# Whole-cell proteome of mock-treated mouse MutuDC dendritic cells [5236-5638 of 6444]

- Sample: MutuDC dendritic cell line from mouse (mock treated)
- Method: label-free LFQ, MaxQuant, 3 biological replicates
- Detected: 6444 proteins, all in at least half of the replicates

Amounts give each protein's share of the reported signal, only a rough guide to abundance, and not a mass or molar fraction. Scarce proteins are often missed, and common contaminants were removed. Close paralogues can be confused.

- Slc2a1 Solute carrier family 2, facilitated glucose transporter member 1  4.1 ppm
- Akt1s1 Proline-rich AKT1 substrate 1  4.1 ppm
- Gcnt1 Beta-1,3-galactosyl-O-glycosyl-glycoprotein beta-1,6-N-acetylglucosaminyltransferase  4.1 ppm, found in 2 of 3
- Ctdsp1 Carboxy-terminal domain RNA polymerase II polypeptide A small phosphatase 1  4.1 ppm
- Eapp E2F-associated phosphoprotein  4.1 ppm
- Gabpb1 GA-binding protein subunit beta-1  4.1 ppm
- Rsrp1 Arginine/serine-rich protein 1  4.1 ppm
- Rida 2-iminobutanoate/2-iminopropanoate deaminase  4.1 ppm
- F8a1 40-kDa huntingtin-associated protein  4.1 ppm
- Rad51ap1 RAD51-associated protein 1  4 ppm, found in 2 of 3
- Pdpr Pyruvate dehydrogenase phosphatase regulatory subunit, mitochondrial  4 ppm
- Nfatc2ip NFATC2-interacting protein  4 ppm
- Ap3m2 AP-3 complex subunit mu-2  4 ppm
- Aff1 AF4/FMR2 family member 1  4 ppm
- Fry Protein furry homolog  4 ppm
- Rad1 Cell cycle checkpoint protein RAD1  4 ppm
- Alyref2 Aly/REF export factor 2  4 ppm
- Mon1b Vacuolar fusion protein MON1 homolog B  4 ppm
- Gatb Glutamyl-tRNA(Gln) amidotransferase subunit B, mitochondrial  4 ppm
- Zbed3 Zinc finger BED domain-containing protein 3  4 ppm
- Gtf3a Transcription factor IIIA  4 ppm
- Hspa1l Heat shock 70 kDa protein 1-like  4 ppm, found in 2 of 3
- Ap4b1 AP-4 complex subunit beta-1  4 ppm
- Mcph1 Microcephalin  4 ppm
- Csrp2 Cysteine and glycine-rich protein 2  4 ppm
- Llgl1 Lethal(2) giant larvae protein homolog 1  4 ppm
- Net1 Neuroepithelial cell-transforming gene 1 protein  4 ppm
- Wdr45 WD repeat domain phosphoinositide-interacting protein 4  4 ppm
- Gmeb1 Glucocorticoid modulatory element-binding protein 1  4 ppm
- Zcrb1 Zinc finger CCHC-type and RNA-binding motif-containing protein 1  4 ppm
- Smad5 Mothers against decapentaplegic homolog 5  3.9 ppm
- Irf2bpl Probable E3 ubiquitin-protein ligase IRF2BPL  3.9 ppm
- Slc12a7 Solute carrier family 12 member 7  3.9 ppm
- Utp14b U3 small nucleolar RNA-associated protein 14 homolog B  3.9 ppm
- Ska2 SKA complex subunit 2  3.9 ppm
- Rabl3 Rab-like protein 3  3.9 ppm
- Proser1 Proline and serine-rich protein 1  3.9 ppm
- Pank4 4'-phosphopantetheine phosphatase  3.9 ppm
- Zzz3 ZZ-type zinc finger-containing protein 3  3.9 ppm
- Hus1 Checkpoint protein HUS1  3.9 ppm
- Setd7 Histone-lysine N-methyltransferase SETD7  3.9 ppm, found in 2 of 3
- Higd1a HIG1 domain family member 1A, mitochondrial  3.9 ppm
- Trmu Mitochondrial tRNA-specific 2-thiouridylase 1  3.9 ppm
- Galk2 N-acetylgalactosamine kinase  3.9 ppm, found in 2 of 3
- Grk5 G protein-coupled receptor kinase 5  3.9 ppm
- Usb1 U6 snRNA phosphodiesterase 1  3.8 ppm
- Znf668 Zinc finger protein 668  3.8 ppm
- B4gat1 Beta-1,4-glucuronyltransferase 1  3.8 ppm
- Timmdc1 Complex I assembly factor TIMMDC1, mitochondrial  3.8 ppm
- Arhgap26 Rho GTPase-activating protein 26  3.8 ppm
- Lemd2 LEM domain-containing protein 2  3.8 ppm
- Ntmt1 N-terminal Xaa-Pro-Lys N-methyltransferase 1  3.8 ppm
- D17h6s53e Uncharacterized protein C6orf47 homolog  3.8 ppm
- Stau2 Double-stranded RNA-binding protein Staufen homolog 2  3.8 ppm
- Rab3a Ras-related protein Rab-3A  3.8 ppm
- Zfp646 Zinc finger protein 646  3.8 ppm
- Foxp4 Forkhead box protein P4  3.8 ppm
- Dph2 2-(3-amino-3-carboxypropyl)histidine synthase subunit 2  3.8 ppm
- Adat2 tRNA-specific adenosine deaminase 2  3.8 ppm
- Pex13 Peroxisomal membrane protein PEX13  3.8 ppm
- Srebf2 Sterol regulatory element-binding protein 2  3.8 ppm
- Stk11 Serine/threonine-protein kinase STK11  3.8 ppm
- Ube3b Ubiquitin-protein ligase E3B  3.8 ppm
- Cox6a1 Cytochrome c oxidase subunit 6A1, mitochondrial  3.8 ppm, found in 2 of 3
- Taf2 Transcription initiation factor TFIID subunit 2  3.8 ppm
- Actr6 Actin-related protein 6  3.7 ppm
- Emc10 ER membrane protein complex subunit 10  3.7 ppm
- Skap2 Src kinase-associated phosphoprotein 2  3.7 ppm
- Drosha Ribonuclease 3  3.7 ppm
- Vwa8 von Willebrand factor A domain-containing protein 8  3.7 ppm
- Ctif CBP80/20-dependent translation initiation factor  3.7 ppm
- Cdkn2aipnl CDKN2AIP N-terminal-like protein  3.7 ppm
- Twsg1 Twisted gastrulation protein homolog 1  3.7 ppm
- Fancg Fanconi anemia group G protein homolog  3.7 ppm
- S100a1 Protein S100-A1  3.7 ppm, found in 2 of 3
- Comtd1 Catechol O-methyltransferase domain-containing protein 1  3.7 ppm
- Banp Protein BANP  3.7 ppm
- Fem1b Protein fem-1 homolog B  3.7 ppm
- Slc15a4 Solute carrier family 15 member 4  3.7 ppm
- Ccnd1 G1/S-specific cyclin-D1  3.7 ppm, found in 2 of 3
- Mtfr2 Mitochondrial fission regulator 2  3.7 ppm
- Palm Paralemmin-1  3.7 ppm
- Nufip1 FMR1-interacting protein NUFIP1  3.7 ppm
- Kif18b Kinesin-like protein KIF18B  3.7 ppm
- Hdac9 Histone deacetylase 9  3.7 ppm
- Bcl6 B-cell lymphoma 6 protein homolog  3.7 ppm
- Alas1 5-aminolevulinate synthase, non-specific, mitochondrial  3.7 ppm
- Neurl3 E3 ubiquitin-protein ligase NEURL3  3.6 ppm
- Cnot6 CCR4-NOT transcription complex subunit 6  3.6 ppm
- Pex16 Peroxisomal membrane protein PEX16  3.6 ppm
- Tmem79 Transmembrane protein 79  3.6 ppm
- Abcb6 ATP-binding cassette sub-family B member 6  3.6 ppm
- Alkbh7 Alpha-ketoglutarate-dependent dioxygenase alkB homolog 7, mitochondrial  3.6 ppm
- Dipk2a Divergent protein kinase domain 2A  3.6 ppm
- Gba2 Non-lysosomal glucosylceramidase  3.6 ppm
- Clec12a C-type lectin domain family 12 member A  3.6 ppm
- Fgd6 FYVE, RhoGEF and PH domain-containing protein 6  3.6 ppm
- Vti1a Vesicle transport through interaction with t-SNAREs homolog 1A  3.6 ppm
- Klhl11 Kelch-like protein 11  3.6 ppm
- Tifab TRAF-interacting protein with FHA domain-containing protein B  3.6 ppm
- Zhx3 Zinc fingers and homeoboxes protein 3  3.6 ppm
- Shoc2 Leucine-rich repeat protein SHOC-2  3.6 ppm
- Ndufaf7 Protein arginine methyltransferase NDUFAF7, mitochondrial  3.6 ppm
- Fem1c Protein fem-1 homolog C  3.6 ppm
- Slc67a1 Solute carrier family 22 member 18  3.6 ppm
- Irs2 Insulin receptor substrate 2  3.6 ppm
- Dennd6a Protein DENND6A  3.6 ppm
- Eif2ak3 Eukaryotic translation initiation factor 2-alpha kinase 3  3.6 ppm
- Alg1 Chitobiosyldiphosphodolichol beta-mannosyltransferase  3.6 ppm
- Oard1 ADP-ribose glycohydrolase OARD1  3.6 ppm
- Mlx Max-like protein X  3.6 ppm, found in 2 of 3
- Tmem205 Transmembrane protein 205  3.6 ppm
- Shq1 Protein SHQ1 homolog  3.5 ppm
- Cetn2/Cetn1 Centrin-2  3.5 ppm, found in 2 of 3
- Fyco1 FYVE and coiled-coil domain-containing protein 1  3.5 ppm
- Mink1 Misshapen-like kinase 1  3.5 ppm
- Kif1c Kinesin-like protein KIF1C  3.5 ppm
- Dhdh Trans-1,2-dihydrobenzene-1,2-diol dehydrogenase  3.5 ppm
- Atg13 Autophagy-related protein 13  3.5 ppm
- P33monox Putative monooxygenase p33MONOX  3.5 ppm
- Krit1 Krev interaction trapped protein 1  3.5 ppm
- Pycr1 Pyrroline-5-carboxylate reductase 1, mitochondrial  3.5 ppm
- Bpnt2 Golgi-resident adenosine 3',5'-bisphosphate 3'-phosphatase  3.5 ppm
- Tusc3 Dolichyl-diphosphooligosaccharide--protein glycosyltransferase subunit TUSC3  3.5 ppm
- Erlec1 Endoplasmic reticulum lectin 1  3.5 ppm
- Ankrd10 Ankyrin repeat domain-containing protein 10  3.5 ppm
- Slc25a32 Solute carrier family 25 member 32  3.5 ppm
- Ccdc69 Coiled-coil domain-containing protein 69  3.5 ppm
- Hsf1 Heat shock factor protein 1  3.5 ppm
- Bin3 Bridging integrator 3  3.5 ppm
- C2cd5 C2 domain-containing protein 5  3.5 ppm
- Kdelr1/Kdelr2 ER lumen protein-retaining receptor 1  3.5 ppm
- Rad17 Cell cycle checkpoint protein RAD17  3.5 ppm
- Edrf1 Erythroid differentiation-related factor 1  3.5 ppm
- Mllt10 Protein AF-10  3.5 ppm
- Kmt2c Histone-lysine N-methyltransferase 2C  3.5 ppm
- Yipf6 Protein YIPF6  3.5 ppm, found in 2 of 3
- Ttc9c Tetratricopeptide repeat protein 9C  3.4 ppm
- R3hcc1l Coiled-coil domain-containing protein R3HCC1L  3.4 ppm
- Brms1 Breast cancer metastasis-suppressor 1 homolog  3.4 ppm
- Qsox2 Sulfhydryl oxidase 2  3.4 ppm
- Tfe3 Transcription factor E3  3.4 ppm
- Ebag9 Receptor-binding cancer antigen expressed on SiSo cells  3.4 ppm
- Aspm Abnormal spindle-like microcephaly-associated protein homolog  3.4 ppm
- Tspan13 Tetraspanin-13  3.4 ppm
- B3glct Beta-1,3-glucosyltransferase  3.4 ppm
- Aldh7a1 Alpha-aminoadipic semialdehyde dehydrogenase  3.4 ppm
- Slc10a7 Sodium/bile acid cotransporter 7  3.4 ppm
- Arhgap19 Rho GTPase-activating protein 19  3.4 ppm
- Ucp2 Dicarboxylate carrier UCP2  3.4 ppm
- Q8K207 Uncharacterized protein C1orf21 homolog  3.4 ppm
- Polk DNA polymerase kappa  3.4 ppm
- Uros Uroporphyrinogen-III synthase  3.4 ppm
- Tbc1d2b TBC1 domain family member 2B  3.4 ppm
- Tent2 Poly(A) RNA polymerase GLD2  3.4 ppm
- Trpc4ap Short transient receptor potential channel 4-associated protein  3.4 ppm
- Tlk1 Serine/threonine-protein kinase tousled-like 1  3.4 ppm
- Q9CYI0 Protein Njmu-R1  3.4 ppm
- Aars2 Alanine--tRNA ligase, mitochondrial  3.4 ppm
- Sestd1 SEC14 domain and spectrin repeat-containing protein 1  3.4 ppm
- Bckdhb 2-oxoisovalerate dehydrogenase subunit beta, mitochondrial  3.4 ppm
- Slc20a1 Sodium-dependent phosphate transporter 1  3.4 ppm
- Parp8 Protein mono-ADP-ribosyltransferase PARP8  3.4 ppm
- Tada3 Transcriptional adapter 3  3.4 ppm
- Sugp2 SURP and G-patch domain-containing protein 2  3.4 ppm
- Timd4 T-cell immunoglobulin and mucin domain-containing protein 4  3.3 ppm
- Tmem192 Transmembrane protein 192  3.3 ppm
- Rnf170 E3 ubiquitin-protein ligase RNF170  3.3 ppm
- Recql4 ATP-dependent DNA helicase Q4  3.3 ppm
- Siae Sialate O-acetylesterase  3.3 ppm
- Mindy2 Ubiquitin carboxyl-terminal hydrolase MINDY-2  3.3 ppm
- Scamp4 Secretory carrier-associated membrane protein 4  3.3 ppm
- Lsm14b Protein LSM14 homolog B  3.3 ppm
- Nfic Nuclear factor 1 C-type  3.3 ppm, found in 2 of 3
- Cenpu Centromere protein U  3.3 ppm
- Arhgap12 Rho GTPase-activating protein 12  3.3 ppm
- Pank3 Pantothenate kinase 3  3.3 ppm
- Taok2 Serine/threonine-protein kinase TAO2  3.3 ppm
- Zfp90 Zinc finger protein 90  3.3 ppm
- Slc25a45 Solute carrier family 25 member 45  3.3 ppm
- Pex1 Peroxisomal ATPase PEX1  3.3 ppm
- Rps6kc1 Ribosomal protein S6 kinase delta-1  3.3 ppm
- Tfb1m Dimethyladenosine transferase 1, mitochondrial  3.3 ppm
- Kctd10 BTB/POZ domain-containing adapter for CUL3-mediated RhoA degradation protein 3  3.3 ppm
- Tktl1 Transketolase-like protein 1  3.3 ppm
- Ireb2 Iron-responsive element-binding protein 2  3.3 ppm
- Cd200r1 Cell surface glycoprotein CD200 receptor 1  3.3 ppm
- Taf1a TATA box-binding protein-associated factor RNA polymerase I subunit A  3.3 ppm
- Atm Serine-protein kinase ATM  3.3 ppm
- Cbx2 Chromobox protein homolog 2  3.3 ppm
- Timm17b Mitochondrial import inner membrane translocase subunit Tim17-B  3.3 ppm
- Ap5b1 AP-5 complex subunit beta-1  3.3 ppm
- Gna12 Guanine nucleotide-binding protein subunit alpha-12  3.3 ppm
- Kdsr 3-ketodihydrosphingosine reductase  3.3 ppm
- Timm17a Mitochondrial import inner membrane translocase subunit Tim17-A  3.3 ppm
- Dhx34 Probable ATP-dependent RNA helicase DHX34  3.3 ppm
- Sh2b3 SH2B adapter protein 3  3.3 ppm
- Commd5 COMM domain-containing protein 5  3.3 ppm
- Taf8 Transcription initiation factor TFIID subunit 8  3.3 ppm
- Parl Presenilin-associated rhomboid-like protein, mitochondrial  3.3 ppm
- Tprkb EKC/KEOPS complex subunit Tprkb  3.3 ppm
- Tmem160 Transmembrane protein 160  3.2 ppm
- Foxred1 FAD-dependent oxidoreductase domain-containing protein 1  3.2 ppm
- Secisbp2l Selenocysteine insertion sequence-binding protein 2-like  3.2 ppm
- Vps37b Vacuolar protein sorting-associated protein 37B  3.2 ppm
- Rexo1 RNA exonuclease 1 homolog  3.2 ppm
- Ccdc59 Thyroid transcription factor 1-associated protein 26  3.2 ppm
- Gas2l3 GAS2-like protein 3  3.2 ppm
- Tnip2 TNFAIP3-interacting protein 2  3.2 ppm
- Tmub1 Transmembrane and ubiquitin-like domain-containing protein 1  3.2 ppm
- Zbtb14 Zinc finger and BTB domain-containing protein 14  3.2 ppm
- Mgat1 Alpha-1,3-mannosyl-glycoprotein 2-beta-N-acetylglucosaminyltransferase  3.2 ppm
- Uxt Protein UXT  3.2 ppm
- Ube2h Ubiquitin-conjugating enzyme E2 H  3.2 ppm
- Ccdc117 Coiled-coil domain-containing protein 117  3.2 ppm
- Endog Endonuclease G, mitochondrial  3.2 ppm
- Kct2 Keratinocyte-associated transmembrane protein 2  3.2 ppm, found in 2 of 3
- Pecr Peroxisomal trans-2-enoyl-CoA reductase  3.2 ppm
- Hif1an Hypoxia-inducible factor 1-alpha inhibitor  3.2 ppm
- Pias4 E3 SUMO-protein ligase PIAS4  3.2 ppm
- Ttl Tubulin--tyrosine ligase  3.2 ppm
- Mindy1 Ubiquitin carboxyl-terminal hydrolase MINDY-1  3.2 ppm
- Alms1 Centrosome-associated protein ALMS1  3.2 ppm
- Elovl6 Very long chain fatty acid elongase 6  3.2 ppm, found in 2 of 3
- Tmem219 Insulin-like growth factor-binding protein 3 receptor  3.2 ppm
- Dtnbp1 Dysbindin  3.2 ppm
- Trmt11 tRNA (guanine(10)-N(2))-methyltransferase TRMT11  3.2 ppm
- Ptcd1 Pentatricopeptide repeat-containing protein 1, mitochondrial  3.2 ppm
- Poc5 Centrosomal protein POC5  3.2 ppm
- Zfand1 AN1-type zinc finger protein 1  3.2 ppm
- Edem3 ER degradation-enhancing alpha-mannosidase-like protein 3  3.2 ppm
- Trappc2 Trafficking protein particle complex subunit 2  3.1 ppm
- Acox1 Peroxisomal acyl-coenzyme A oxidase 1  3.1 ppm
- Ilrun Protein ILRUN  3.1 ppm
- Rbm43 RNA-binding protein 43  3.1 ppm
- Nudt19 Acyl-coenzyme A diphosphatase NUDT19  3.1 ppm
- Wdr13 WD repeat-containing protein 13  3.1 ppm
- Mrpl30 Large ribosomal subunit protein uL30m  3.1 ppm
- Epc2 Enhancer of polycomb homolog 2  3.1 ppm
- Arhgap27 Rho GTPase-activating protein 27  3.1 ppm
- Scmh1 Polycomb protein SCMH1  3.1 ppm
- Zdhhc5 Palmitoyltransferase ZDHHC5  3.1 ppm
- Zfp809 Zinc finger protein 809  3.1 ppm
- Abcb8 Mitochondrial potassium channel ATP-binding subunit  3.1 ppm
- Niban2 Protein Niban 2  3.1 ppm
- H2-Q8 H-2 class I histocompatibility antigen, Q8 alpha chain  3.1 ppm
- Mbtd1 MBT domain-containing protein 1  3.1 ppm
- Ntaq1 Protein N-terminal glutamine amidohydrolase  3.1 ppm, found in 2 of 3
- Ccdc85c Coiled-coil domain-containing protein 85C  3.1 ppm
- Marveld2 MARVEL domain-containing protein 2  3.1 ppm
- H2ac20/Hist2h2aa1 Histone H2A type 2-C  3.1 ppm
- Herc2 E3 ubiquitin-protein ligase HERC2  3.1 ppm
- Mthfr Methylenetetrahydrofolate reductase (NADPH)  3.1 ppm
- Klhdc2 Kelch domain-containing protein 2  3.1 ppm
- Prelid1 PRELI domain-containing protein 1, mitochondrial  3.1 ppm
- Fbxl15 F-box/LRR-repeat protein 15  3.1 ppm
- L2hgdh L-2-hydroxyglutarate dehydrogenase, mitochondrial  3.1 ppm
- Tifa TRAF-interacting protein with FHA domain-containing protein A  3.1 ppm
- Tcf12 Transcription factor 12  3 ppm, found in 2 of 3
- Idnk Probable gluconokinase  3 ppm
- Phlpp1 PH domain leucine-rich repeat-containing protein phosphatase 1  3 ppm, found in 2 of 3
- Pop4 Ribonuclease P protein subunit p29  3 ppm
- Ezh1 Histone-lysine N-methyltransferase EZH1  3 ppm
- Dync2h1 Cytoplasmic dynein 2 heavy chain 1  3 ppm, found in 2 of 3
- Clybl Citramalyl-CoA lyase, mitochondrial  3 ppm
- Usp42 Ubiquitin carboxyl-terminal hydrolase 42  3 ppm
- Slc35c1 GDP-fucose transporter 1  3 ppm
- Kdm5c Lysine-specific demethylase 5C  3 ppm
- Hmgn3 High mobility group nucleosome-binding domain-containing protein 3  3 ppm
- Tead1 Transcriptional enhancer factor TEF-1  3 ppm
- Zgpat Zinc finger CCCH-type with G patch domain-containing protein  3 ppm
- Maff Transcription factor MafF  3 ppm
- Kdm4b Lysine-specific demethylase 4B  3 ppm
- Mysm1 Deubiquitinase MYSM1  3 ppm
- Znf414 Zinc finger protein 414  3 ppm
- Shkbp1 SH3KBP1-binding protein 1  3 ppm
- Mms22l Protein MMS22-like  3 ppm
- Trim35 E3 ubiquitin-protein ligase TRIM35  3 ppm
- Atf6 Cyclic AMP-dependent transcription factor ATF-6 alpha  3 ppm
- B3galt6 Beta-1,3-galactosyltransferase 6  3 ppm
- Qtrt2 Queuine tRNA-ribosyltransferase accessory subunit 2  3 ppm, found in 2 of 3
- Bcl2 Apoptosis regulator Bcl-2  3 ppm
- Arhgap21 Rho GTPase-activating protein 21  3 ppm
- Foxc1 Forkhead box protein C1  3 ppm
- Wdr73 Integrator complex assembly factor WDR73  3 ppm
- Pilra Paired immunoglobulin-like type 2 receptor alpha  3 ppm
- Trip4 Activating signal cointegrator 1  3 ppm
- Mtrfr Mitochondrial translation release factor in rescue  3 ppm, found in 2 of 3
- Tlr11 Toll-like receptor 11  3 ppm
- Hemk2 Methyltransferase HEMK2  3 ppm
- Gtpbp3 5-taurinomethyluridine-[tRNA] synthase subunit GTPB3, mitochondrial  2.9 ppm
- Wdr47 WD repeat-containing protein 47  2.9 ppm
- Atpaf1 ATP synthase mitochondrial F1 complex assembly factor 1  2.9 ppm
- Tnrc6c Trinucleotide repeat-containing gene 6C protein  2.9 ppm
- Dock6 Dedicator of cytokinesis protein 6  2.9 ppm
- Trip10 Cdc42-interacting protein 4  2.9 ppm
- Stk39 STE20/SPS1-related proline-alanine-rich protein kinase  2.9 ppm, found in 2 of 3
- Jade3 Protein Jade-3  2.9 ppm
- Prkag2 5'-AMP-activated protein kinase subunit gamma-2  2.9 ppm
- Wdtc1 WD and tetratricopeptide repeats protein 1  2.9 ppm
- Trim27 Zinc finger protein RFP  2.9 ppm
- Alg9 Alpha-1,2-mannosyltransferase ALG9  2.9 ppm
- Ttpal Alpha-tocopherol transfer protein-like  2.9 ppm
- Itpripl1 Inositol 1,4,5-trisphosphate receptor-interacting protein-like 1  2.9 ppm
- Bnip2 BCL2/adenovirus E1B 19 kDa protein-interacting protein 2  2.9 ppm
- Mettl21A Protein N-lysine methyltransferase METTL21A  2.9 ppm
- Khnyn Protein KHNYN  2.9 ppm
- Gemin6 Gem-associated protein 6  2.9 ppm
- Tpst2 Protein-tyrosine sulfotransferase 2  2.9 ppm
- C2cd2l Phospholipid transfer protein C2CD2L  2.9 ppm
- Slc8b1 Mitochondrial sodium/calcium exchanger protein  2.9 ppm
- Pik3r5 Phosphoinositide 3-kinase regulatory subunit 5  2.9 ppm
- Ext2 Exostosin-2  2.9 ppm
- Borcs5 BLOC-1-related complex subunit 5  2.9 ppm
- Zdhhc3 Palmitoyltransferase ZDHHC3  2.9 ppm
- Nepro Nucleolus and neural progenitor protein  2.9 ppm
- Grap GRB2-related adapter protein  2.9 ppm
- Rdh14 Retinol dehydrogenase 14  2.9 ppm
- Q8K039 Uncharacterized protein KIAA1143 homolog  2.9 ppm, found in 2 of 3
- Iqcb1 IQ calmodulin-binding motif-containing protein 1  2.9 ppm
- Rmi2 RecQ-mediated genome instability protein 2  2.9 ppm
- Cyth2 Cytohesin-2  2.9 ppm
- Plekhb2 Pleckstrin homology domain-containing family B member 2  2.9 ppm
- Ccdc92 Coiled-coil domain-containing protein 92  2.8 ppm
- Nphp3 Nephrocystin-3  2.8 ppm
- Aamdc Mth938 domain-containing protein  2.8 ppm, found in 2 of 3
- Ngly1 Peptide-N(4)-(N-acetyl-beta-glucosaminyl)asparagine amidase  2.8 ppm
- Tomm6 Mitochondrial import receptor subunit TOM6 homolog  2.8 ppm, found in 2 of 3
- Mboat1 Membrane-bound glycerophospholipid O-acyltransferase 1  2.8 ppm, found in 2 of 3
- Kdm4a Lysine-specific demethylase 4A  2.8 ppm
- Znf574 Zinc finger protein 574  2.8 ppm
- Alg10b Dol-P-Glc:Glc(2)Man(9)GlcNAc(2)-PP-Dol alpha-1,2-glucosyltransferase  2.8 ppm
- Slc44a2 Choline transporter-like protein 2  2.8 ppm
- Rrp36 Ribosomal RNA processing protein 36 homolog  2.8 ppm
- Rpp38 Ribonuclease P protein subunit p38  2.8 ppm
- Cmc1 COX assembly mitochondrial protein homolog  2.8 ppm
- Wdr90 WD repeat-containing protein 90  2.8 ppm
- Lztr1 Leucine-zipper-like transcriptional regulator 1  2.8 ppm
- Ino80c INO80 complex subunit C  2.8 ppm
- Nudt22 Uridine diphosphate glucose pyrophosphatase NUDT22  2.8 ppm
- Sipa1l3 Signal-induced proliferation-associated 1-like protein 3  2.8 ppm
- Clcn5 H(+)/Cl(-) exchange transporter 5  2.8 ppm
- Hdac10 Polyamine deacetylase HDAC10  2.8 ppm
- Igsf8 Immunoglobulin superfamily member 8  2.8 ppm
- Bend3 BEN domain-containing protein 3  2.8 ppm
- Supt20h Transcription factor SPT20 homolog  2.8 ppm
- Ctsd Cathepsin D  2.8 ppm
- Cntrob Centrobin  2.8 ppm
- Rasa2 Ras GTPase-activating protein 2  2.8 ppm
- Mafk Transcription factor MafK  2.7 ppm
- Tprn Taperin  2.7 ppm
- Cd8a T-cell surface glycoprotein CD8 alpha chain  2.7 ppm
- Rce1 CAAX prenyl protease 2  2.7 ppm
- Kif13a Kinesin-like protein KIF13A  2.7 ppm
- Bltp2 Bridge-like lipid transfer protein family member 2  2.7 ppm
- Ccnl1 Cyclin-L1  2.7 ppm, found in 2 of 3
- Atn1 Atrophin-1  2.7 ppm
- Ahr Aryl hydrocarbon receptor  2.7 ppm
- Dph1 2-(3-amino-3-carboxypropyl)histidine synthase subunit 1  2.7 ppm
- Ddhd1 Phospholipase DDHD1  2.7 ppm
- Ddx11 ATP-dependent DNA helicase DDX11  2.7 ppm
- Prdm10 PR domain zinc finger protein 10  2.7 ppm
- Rab3ip Rab-3A-interacting protein  2.7 ppm
- Acad11 Acyl-CoA dehydrogenase family member 11  2.7 ppm
- Polr3e DNA-directed RNA polymerase III subunit RPC5  2.7 ppm
- Gstk1 Glutathione S-transferase kappa 1  2.7 ppm
- Mtrr Methionine synthase reductase  2.7 ppm
- Pirb Paired immunoglobulin-like receptor B  2.7 ppm, found in 2 of 3
- Nek3 Serine/threonine-protein kinase Nek3  2.7 ppm
- Jun Transcription factor Jun  2.7 ppm
- Mtr Methionine synthase  2.7 ppm
- Slc25a16 Solute carrier family 25 member 16  2.7 ppm
- Lyst Lysosomal-trafficking regulator  2.7 ppm
- Ino80b INO80 complex subunit B  2.7 ppm, found in 2 of 3
- Ubac2 Ubiquitin-associated domain-containing protein 2  2.7 ppm
- Shroom1 Protein Shroom1  2.7 ppm
- Rgs12 Regulator of G-protein signaling 12  2.7 ppm
- Rbm24/Rbm38 RNA-binding protein 24  2.6 ppm
- Zbtb45 Zinc finger and BTB domain-containing protein 45  2.6 ppm
- Lrsam1 E3 ubiquitin-protein ligase LRSAM1  2.6 ppm
- Klf13 Krueppel-like factor 13  2.6 ppm
- Bub1 Mitotic checkpoint serine/threonine-protein kinase BUB1  2.6 ppm
- Trnau1ap tRNA selenocysteine 1-associated protein 1  2.6 ppm, found in 2 of 3
- Castor2 Cytosolic arginine sensor for mTORC1 subunit 2  2.6 ppm
- Tyw5 tRNA wybutosine-synthesizing protein 5  2.6 ppm
- Polr3f DNA-directed RNA polymerase III subunit RPC6  2.6 ppm
- Dnajb14 DnaJ homolog subfamily B member 14  2.6 ppm
- Crtc1 CREB-regulated transcription coactivator 1  2.6 ppm, found in 2 of 3
- Gpr107 Protein GPR107  2.6 ppm
- Adck1 AarF domain-containing protein kinase 1  2.6 ppm
- Fahd1 Oxaloacetate tautomerase FAHD1, mitochondrial  2.6 ppm
- Fam117b Protein FAM117B  2.6 ppm
- Cyhr1 Cysteine and histidine-rich protein 1  2.6 ppm
- Sco2 Protein SCO2 homolog, mitochondrial  2.6 ppm, found in 2 of 3
- Acp2 Lysosomal acid phosphatase  2.6 ppm
- B4galt5 Beta-1,4-galactosyltransferase 5  2.6 ppm, found in 2 of 3
- Dgke Diacylglycerol kinase epsilon  2.6 ppm
- Bclaf3 BCLAF1 and THRAP3 family member 3  2.6 ppm
- Klhdc10 Kelch domain-containing protein 10  2.6 ppm
- Foxk2 Forkhead box protein K2  2.6 ppm
- Terf1 Telomeric repeat-binding factor 1  2.6 ppm
- Timm21 Mitochondrial import inner membrane translocase subunit Tim21  2.6 ppm
- Cenpl Centromere protein L  2.6 ppm